Phosphatidylcholine and sphingomyelin species in pools of 50 sorted human HepG2 cells

Human HepG2 hepatoma cells, grown in high-glucose DMEM with fetal calf serum and given vehicle in BSA medium overnight, were sorted by flow cytometry in pools of 50 cells into methanol containing internal standards. Phosphocholine-containing lipids were measured by automated nanoelectrospray shotgun lipidomics with a precursor ion scan of m/z 184, which identifies phosphatidylcholines and sphingomyelins by total chain composition.

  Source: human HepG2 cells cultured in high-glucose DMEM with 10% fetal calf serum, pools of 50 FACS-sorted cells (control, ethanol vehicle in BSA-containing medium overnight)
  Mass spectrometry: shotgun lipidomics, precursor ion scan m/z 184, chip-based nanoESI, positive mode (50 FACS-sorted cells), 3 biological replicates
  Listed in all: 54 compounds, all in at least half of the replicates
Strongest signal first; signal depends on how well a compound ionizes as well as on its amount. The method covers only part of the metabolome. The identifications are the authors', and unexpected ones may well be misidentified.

  PC 32:1
  PC 34:1
  PC 34:2
  PC 36:2
  PC 36:3
  PC 32:2
  PC 30:0
  PC 32:0
  PC 34:3
  PC 36:4
  SM 34:1;O2
  PC 38:4
  PC 30:1
  PC 38:3
  SM 42:2;2O
  PC 38:5
  PC 36:1
  PC 33:1
  PC 38:6
  PC 28:0
  PC 34:4
  PC 40:7
  PC 36:5
  PC O-38:3
  PC 38:2
  PC O-36:2
  PC 40:8
  SM 42:1;2O
  PC 40:6
  PC O-40:3
  PC 33:0
  PC 38:7
  PC O-36:3
  PC 40:5
  PC O-36:1
  PC 40:4
  SM 32:1;O2
  PC O-38:4
  PC O-38:2
  SM 34:0;O2
  PC O-40:2
  SM 34:2;O2
  PC 40:3
  PC O-36:4
  PC 36:0
  PC O-36:0
  PC O-40:4
  PC 40:2
  PC O-38:5
  PC O-40:5
  PC O-38:1
  PC O-40:8 [detected in 2 of 3]
  PC O-36:5
  PC O-40:6

PC 32:1, PC 34:1 and PC 34:2 are the leading species, with PC 36:2, PC 36:3, PC 32:2 and PC 30:0 also prominent. Low-abundance species in such small samples approach background, and serum lipids from the sort buffer could contribute a little.